## Mus musculus Endothelin-converting enzyme 1 (Ece1) [Q4PZA2]

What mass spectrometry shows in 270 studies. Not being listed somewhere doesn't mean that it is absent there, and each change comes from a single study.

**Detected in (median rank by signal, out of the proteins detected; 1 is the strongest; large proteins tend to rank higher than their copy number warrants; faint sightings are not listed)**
- MIN6 cells | #160 of 5600 (2 studies, 94 to 230)
- cardiac endothelial cells | #480 of 2100 (1 study)
- cerebral microvessels | #520 of 2300 (1 study)
- fetal liver HSPCs | #780 of 3800 (1 study)
- lung endothelial cells | #410 of 900 (1 study)
- kidney glomerulus | #1300 of 8800 (1 study)
- pancreatic islets | #1200 of 5700 (6 studies, 630 to 1500)
- pericytes | #1200 of 5000 (1 study)
- fibroblasts | #1600 of 7900 (1 study)
- lung | #1400 of 5700 (19 studies, middle half 1100 to 2100)
- glomerular endothelial cells | #1200 of 4000 (1 study)
- KP-1 cells | #1200 of 3600 (1 study)
- podocytes | #1900 of 7400 (1 study)
- Y1 cells | #1300 of 3400 (1 study)
- C2C12 cells | #1900 of 7200 (1 study)
- GT1-7 cells | #1400 of 3700 (1 study)
- mast cells | #1900 of 6600 (1 study)
- tendon | #1400 of 3600 (1 study)
- thoracic aorta | #2200 of 7900 (1 study)
- embryonic fibroblasts | #2100 of 6500 (17 studies, middle half 1600 to 2700)
- jejunum | #2300 of 7600 (2 studies, 1800 to 2800)
- right atrium | #1900 of 5500 (1 study)
- CLU177 cells | #1800 of 4100 (1 study)
- liver | #2100 of 5100 (72 studies, middle half 1500 to 2500)
- subcutaneous adipose tissue | #2700 of 8700 (1 study)
- granulosa cells | #1600 of 3200 (1 study)
- left atrium | #2100 of 5500 (1 study)
- pancreas | #2600 of 7900 (1 study)
- C2C12 myotubes | #2200 of 5300 (2 studies, 2000 to 2300)
- pulmonary artery smooth muscle cells | #1400 of 2200 (1 study)
- E0771 cells | #2300 of 6000 (1 study)
- bEnd.3 cells | #2200 of 5300 (2 studies)
- visceral adipose tissue | #2800 of 8700 (1 study)
- ovary | #2500 of 6900 (2 studies, 2400 to 2700)
- brown adipose tissue | #2400 of 6300 (2 studies, 1700 to 3100)
- hepatocytes | #2500 of 6600 (3 studies, 460 to 2600)
- cardiac outflow tract | #2400 of 6200 (1 study)
- liver sinusoidal endothelial cells | #2500 of 6500 (1 study)
- colon epithelial cells | #2600 of 6800 (3 studies, 2500 to 2700)
- lymph node fibroblastic reticular cells | #1700 of 2800 (1 study)
- aorta | #2200 of 4600 (2 studies, 1900 to 2500)
- liver endothelial cells | #2100 of 4100 (1 study)
- NIH-3T3 cells | #2700 of 6800 (1 study)
- intestine | #2800 of 7600 (3 studies, 2700 to 3100)
- forebrain | #2900 of 7600 (1 study)
- BV-2 cells | #2600 of 6100 (2 studies, 2400 to 2900)
- heart left ventricle | #2400 of 5100 (2 studies, 2100 to 2700)
- brain endothelial cells | #2400 of 4900 (4 studies, 1800 to 3800)
- glomeruli | #3400 of 9700 (1 study)
- liver-recruited macrophages | #2300 of 4600 (1 study)
- primary myoblasts | #2200 of 4100 (1 study)
- KPK cells | #2100 of 3700 (1 study)
- right ventricle | #2500 of 5100 (1 study)
- pancreatic cancer cells | #3000 of 7100 (1 study)
- paw skin | #3000 of 6900 (2 studies, 2800 to 3100)
- iKras PDAC cells | #2600 of 5100 (1 study)
- colon epithelium (Mus musculus with Citrobacter rodentium) | #2800 of 6300 (1 study)
- muscle-tendon junction | #2100 of 3400 (1 study)
- ileum | #2900 of 6100 (1 study)
- large intestine | #3100 of 7300 (1 study)
- glomerulus | #2900 of 6200 (4 studies, 1400 to 4000)
- retina | #3200 of 7700 (1 study)
- neural stem cells | #2400 of 4000 (1 study)
- spinal cord stem cell cultures | #2600 of 4900 (1 study)
- gonadal white adipocytes | #3300 of 7600 (1 study)
- spinal cord neural stem cells | #2800 of 5400 (1 study)
- hippocampal neurons | #3400 of 8000 (1 study)
- left ventricle | #2700 of 4900 (1 study)
- quadriceps muscle | #2400 of 4000 (1 study)
- spermatogonia | #2600 of 4600 (1 study)
- gastric epithelial cells | #2500 of 4400 (1 study)
- proximal colon | #3000 of 5900 (1 study)
- colon | #3500 of 8200 (4 studies, 2700 to 4700)
- MutuDC cells | #3100 of 6400 (1 study)
- dorsal root ganglion | #3700 of 8800 (2 studies, 3000 to 4300)
- distal colon | #3000 of 6000 (1 study)
- tenocytes | #3100 of 6200 (1 study)
- subcutaneous white adipose tissue | #3100 of 6100 (3 studies, 2500 to 3400)
- AML12 cells | #2500 of 4100 (3 studies, 1600 to 2500)
- epididymal white adipose tissue | #3300 of 6700 (2 studies, 3100 to 3500)
- small intestine | #3200 of 6000 (2 studies, 2800 to 3600)
- cerebral cortex | #3700 of 7900 (2 studies, 3100 to 4300)
- dentate gyrus | #2900 of 4700 (1 study)
- lung adenocarcinoma cells | #3100 of 5500 (1 study)
- lung tumor | #3100 of 5500 (1 study)
- testis | #4000 of 8900 (2 studies, 3900 to 4100)
- colon (Mus musculus with Citrobacter rodentium) | #2900 of 4700 (1 study)
- lung neutrophils | #2600 of 3800 (1 study)
- skin fibroblasts | #3100 of 5400 (1 study)
- MH22a cells | #3400 of 6300 (1 study)
- heart | #3300 of 5900 (5 studies, 1500 to 4900)
- ML-1 cells | #3700 of 7000 (1 study)
- kidney | #3600 of 6300 (8 studies, middle half 2900 to 4100)
- CD8+ T cells | #3900 of 7700 (1 study)
- sciatic nerve | #3800 of 7000 (3 studies, 3600 to 4100)
- head | #3500 of 5800 (1 study)
- intestinal epithelial cells | #3900 of 7300 (1 study)
- cardiomyocytes | #3400 of 5500 (1 study)
- bone marrow-derived macrophages | #4100 of 8000 (2 studies, 2800 to 5500)
- brain | #4300 of 8500 (4 studies, 3900 to 4900)
- kidney tubules | #3700 of 6100 (2 studies, 3500 to 3800)
- gonadal adipose tissue | #3800 of 6400 (1 study)
- mIMCD3 cells | #3500 of 5400 (1 study)
- small intestine epithelium | #3400 of 4900 (1 study)
- astrocytes | #4000 of 6800 (2 studies, 2900 to 5100)
- diaphragm | #3800 of 6100 (1 study)
- hepatoma cells | #4500 of 8600 (1 study)
- stomach | #4400 of 7700 (2 studies, 4000 to 4800)
- MEF cells | #3600 of 5100 (1 study)
- hypothalamus | #4100 of 6600 (2 studies, 3400 to 4700)
- cortical astrocytes | #4100 of 6500 (1 study)
- striatum | #4800 of 8800 (1 study)
- cortex | #4300 of 6700 (1 study)
- skeletal muscle | #4200 of 6500 (3 studies, 2200 to 5600)
- embryo head | #4700 of 7400 (1 study)
- CD4+ T cells | #4600 of 7100 (1 study)
- lung fibroblasts | #4800 of 7100 (1 study)
- spleen | #5200 of 8100 (3 studies, 4100 to 5500)
- hippocampus | #5000 of 7300 (3 studies, 4200 to 5300)
- spinal cord macrophages | #5700 of 8400 (1 study)
- thalamus | #6000 of 8800 (1 study)

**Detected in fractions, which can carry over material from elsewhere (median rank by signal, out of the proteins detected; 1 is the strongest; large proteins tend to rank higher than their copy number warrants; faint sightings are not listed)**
- embryonic fibroblasts, cell surface | #26 of 570 (1 study)
- MIN6 cells, extracellular vesicles | #64 of 1100 (1 study)
- liver, membranes | #89 of 1600 (1 study)
- pancreatic cancer cells, cell surface | #60 of 590 (1 study)
- dermal microvascular endothelial cells, extracellular vesicles | #190 of 3300 (1 study)
- lung, extracellular vesicles | #260 of 2600 (1 study)
- M1 myeloid leukemia cells, cell surface | #190 of 800 (1 study)
- GT1-7 cells, light organelle pellet | #420 of 3500 (1 study)
- lung, integral membranes | #360 of 2200 (1 study)
- placenta, extracellular vesicles | #320 of 1200 (1 study)
- bone marrow-derived dendritic cells, phagosomes | #550 of 2300 (1 study)
- bone marrow, membranes | #1300 of 8900 (1 study)
- GT1-7 cells, mitochondria | #850 of 3400 (1 study)
- small intestinal epithelial cells, membranes | #1300 of 6400 (1 study)
- C2C12 cells, cytoplasm | #1400 of 6900 (1 study)

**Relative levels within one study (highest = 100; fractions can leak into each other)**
- right atrium 100, left atrium 81, right ventricle 45, left ventricle 43
- glomerular endothelial cells 100
- liver 100, kidney 36, brain 22
- lung 100
- liver 100, brain 37, kidney 36
- lung 100, small intestine 29, liver 29, large intestine 29, down to brain 9
- dorsal root ganglion 100, paw skin 76, sciatic nerve 59, dorsal spinal cord 25
- fractions of 4T1 cells: motile vesicles 100, 2800 g pellet 81, blebbisomes 58, large extracellular vesicles 44, down to small extracellular vesicles 36

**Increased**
- B cells purified from lymph nodes of adult C57BL/6 mice | anti-CD40 + IL-4 (40 h) vs naive | 5.5x (n=3)
- B cells purified from lymph nodes of adult C57BL/6 mice | anti-IgM (40 h) vs naive | 3.7x (n=3)
- B cells purified from lymph nodes of adult C57BL/6 mice | anti-IgM + anti-CD40 (40 h) vs naive | 3.9x (n=3)
- B cells purified from lymph nodes of adult C57BL/6 mice | anti-IgM + anti-CD40 + IL-4 (40 h) vs naive | 3.7x (n=3)
- B cells purified from lymph nodes of adult C57BL/6 mice | anti-IgM + IL-4 (40 h) vs naive | 7.2x (n=3)
- C2C12 mouse myoblast cells | Zbed6 knockout vs wild type | 1.6x
- primary CD4+ T cells from mice transduced with an empty vector | CD3/CD28 activation for 24 h vs non-stimulated, empty vector | 3.9x (n=4)
- primary CD4+ T cells from mice transduced with an empty vector | CD3/CD28 activation for 48 h vs non-stimulated, empty vector | 5x (n=4)
- CD8+ T cells from wild-type mice | CD3/CD28 stimulation for 48 h vs not stimulated, Foxk1 knockout | quantified only in KO 48 h (n=4)
- cytotoxic CD8+ T cells (CTL) generated in culture from P14 TCR-transgenic mouse lymphocytes | TCR restimulation (4 h) vs unstimulated | 11x (n=3)
- mouse embryonic fibroblasts and early iPSC colonies during reprogramming with Yamanaka factors | CYLD-deficient vs wild-type, day 3 of reprogramming | 2x (n=3)
- mouse embryonic fibroblasts and early iPSC colonies during reprogramming with Yamanaka factors | CYLD-deficient vs wild-type, day 4 of reprogramming | 1.6x (n=3)
- immortalized mouse embryonic fibroblasts | Clpp knockout vs control, both with non-targeting siRNA | 2.3x (n=3)
- immortalized mouse embryonic fibroblasts | Clpp knockout plus Lonp1 knockdown vs control | 2.4x (n=3)
- mouse EPP2 pancreatic cancer cells with doxycycline-induced Cas9 | Elp3 knockout vs control, both with 50 nM rapamycin | 1.5x (n=5)
- mouse EPP2 pancreatic cancer cells with doxycycline-induced Cas9 | 50 nM rapamycin (40 h) vs DMSO in Ctu1 knockout cells | 1.7x (n=5)
- mouse EPP2 pancreatic cancer cells with doxycycline-induced Cas9 | 50 nM rapamycin (40 h) vs DMSO in Elp3 knockout cells | 2x (n=5)
- heart tissue of mice | heterozygous Chchd10 mutant knock-in vs wild type | 1.3x (n=4)
- immortalised bone marrow-derived macrophages (iBMDM) from mice, control sgRNA | LPS (12 h) vs untreated | 1.8x (n=4)
- immortalized mouse macrophages with CRISPR MARCKS knockout | LPS (6 h) vs untreated, in MARCKS knockout cells | 3.5x (n=3)
- immortalized mouse macrophages with CRISPR MARCKS knockout | LPS (24 h) vs untreated, in MARCKS knockout cells | 6.1x (n=3)
- liver of mice | HPRT1 DsiRNA lipid nanoparticles vs no lipid nanoparticles, wild type | 1.9x (n=3)
- cytoplasmic fraction of livers from 3-month-old C57BL/6 mice | p62 S351A knock-in vs p62 wild type, both with hepatocyte Atg7 knockout | 2x
- cytoplasmic fraction of livers from 3-month-old C57BL/6 mice | p62 T352A knock-in vs p62 wild type, both with hepatocyte Atg7 knockout | 2.3x
- quiescent primary lung fibroblasts from mice, grown to confluence in culture | 32 °C vs 37 °C, both in 350 mOsm/l medium | 1.4x (n=2)
- cultured primary mouse mast cells | IL-4 vs untreated | 2.3x (n=4)
- cultured primary mouse mast cells | IgE and IL-4 vs untreated | 2.6x (n=4)
- matrix vesicles isolated from extracellular matrix of MC3T3-E1 mouse osteoblast cultures | day 21 vs day 7 of osteogenic differentiation | 1.5x (n=3)
- MutuDC dendritic cell line from mouse | bafilomycin A1 vs mock | 3.8x (n=3)
- primary myoblasts isolated from mouse gastrocnemius muscle and expanded in culture | ERK inhibitor (24 h) vs DMSO | 2.4x (n=3)
- right ventricle of male C57BL/6J mice | old (20 months) vs young (3 months) | 1.5x (n=5)
- spleen of C57BL/6J mice | 4 weeks vs 1 week of age | 2.4x (n=10)
- murine T cells | hypoxia vs normoxia, wild type | 2.7x (n=4)

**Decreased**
- splenic CD23+ B cells from mice, purified and stimulated in vitro | TLR9 ligand added vs none, in wild-type B cells stimulated with anti-IgM and anti-CD40 | 1.5x (n=4)
- splenic CD23+ B cells from mice, purified and stimulated in vitro | TLR9 ligand added vs none, in Rock1 knockout B cells stimulated with anti-IgM and anti-CD40 | 1.5x (n=4)
- medium conditioned for 24 h by gonadal white adipose tissue adipocytes from high-fat-diet-fed mice | medium from Atg7 knockout adipocytes vs medium from wild type adipocytes, both on high-fat diet | 1.7x (n=4)
- primary hepatocytes isolated from mouse liver, cultured | Lrrc58 siRNA B vs scramble siRNA | 1.3x (n=5)
- immortalized adult-derived mouse microglial (IMG) cells | Kdm5b knockout pool vs wild type | 1.7x (n=3)
- liver of C57BL/6N-background mice | Apc/Smad4 intestinal cancer cachexia vs wild-type littermates, males | 1.4x (n=2)
- ultrapure mitochondria isolated from liver of adult male C57BL/6N mice on a high-fat diet | IMT vs vehicle, both on a high-fat diet | 3.2x (n=3)
- liver of mice | liver-specific Lonp1 knockout vs wild type | 1.5x (n=3)
- cytoplasmic fraction of livers from 3-month-old C57BL/6 mice | hepatocyte-specific Atg7 knockout vs control | 3.6x
- cytoplasmic fraction of livers from 3-month-old C57BL/6 mice | hepatocyte Atg7 knockout with p62 S351A vs control | 1.9x
- lung tissue of mice | bleomycin-induced fibrosis at day 28 vs healthy day 0 | 1.8x (n=4)
- lung tissue of mice | bleomycin vs saline, in Vcan heterozygous mice | 2x (n=3)
- cultured primary mouse mast cells | IgE and IL-33 vs untreated | 1.8x (n=4)
- oocyte-like cells (mini-oocytes) induced in culture from mouse embryonic stem cells vs fully grown oocytes collected from ovaries of mice | 4F mini-oocytes (day 21) vs in vivo fully grown oocytes | quantified only in In vivo oocytes (n=3)
- oocyte-like cells (mini-oocytes) induced in culture from mouse embryonic stem cells vs fully grown oocytes collected from ovaries of mice | 8F mini-oocytes (day 21) vs in vivo fully grown oocytes | 1.8x (n=3)
- primary hepatocytes isolated from liver of adult male C57BL/6NTac mice and 2D-cultured vs liver of adult male C57BL/6NTac mice | 24 h 2D culture of primary hepatocytes vs whole liver | 5.5x (n=8)

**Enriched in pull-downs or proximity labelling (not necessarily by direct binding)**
- streptavidin pull-downs of biotinylated proteins from cortex of adult mice with astrocyte-specific AAV expression | astrocyte TurboID pull-down vs tdTomato control pull-down, both LPS-injected | quantified only in TurboID LPS (n=3)
- acyl-biotin exchange pull-downs from immortalized mouse bone marrow-derived macrophages | hydroxylamine-treated vs no-hydroxylamine control, untreated cells | quantified only in untreated HA+ (n=3)
- acyl-biotin exchange pull-downs from immortalized mouse bone marrow-derived macrophages | hydroxylamine-treated vs no-hydroxylamine control, LPS-stimulated cells | quantified only in LPS HA+ (n=3)
- lysosome immunoprecipitates from liver of adult mice | LysoTag (L+) lysosome IP vs control (L-) IP | 33x (n=3)

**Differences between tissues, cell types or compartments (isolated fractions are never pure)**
- extracellular vesicles from mouse 4T1 breast cancer cells | MoVes vs small EVs | 3x higher (n=3)
- extracellular vesicles from mouse 4T1 breast cancer cells | MoVes vs large EVs | 1.9x higher (n=3)
- Mus musculus | brain capillary fraction vs whole brain lysate | 3.1x higher (n=4)
- Mus musculus | isolated brain endothelial cells vs full brain tissue | 14x higher (n=4)
- Mus musculus | dorsal spinal cord vs dorsal root ganglia | 3.9x lower (n=6)
- Mus musculus nuclear extract | kidney vs liver, ZT4 | 1.7x lower (n=3)
- Mus musculus nuclear extract | kidney vs liver, ZT7 | 2.5x lower (n=3)
- Mus musculus nuclear extract | kidney vs liver, ZT10 | 2.6x lower (n=3)
- heart tissue of mice | left atrium vs left ventricle | 1.9x higher (n=3)
- Mus musculus | liver vs brain | 4.6x higher (n=2)
- Mus musculus | liver vs brain | 2.6x higher (n=2)
- Mus musculus | lung vs kidney | quantified only in lung (n=3)
- Mus musculus membranes | lung vs liver | 24x higher (n=3)
- Mus musculus nuclear extract | lung vs liver, ZT7 | 2.2x higher (n=3)
- Mus musculus | mesangial cells vs endothelial cells | 3.3x lower (n=5)
- Mus musculus | podocytes vs endothelial cells | quantified only in endothelial (n=5)
- heart tissue of mice | right atrium vs right ventricle | 1.9x higher (n=3)
- Mus musculus T-cell blasts | exosomes vs parental cell lysate | 7.9x higher (n=3)

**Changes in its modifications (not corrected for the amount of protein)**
- S33 phosphorylation (Q4PZA2): ULK1/ULK2 double knockout mouse embryonic fibroblasts | HBSS starvation (1 h) vs fed DMEM, in ULK1-re-expressing cells | 2.2x lower (n=5)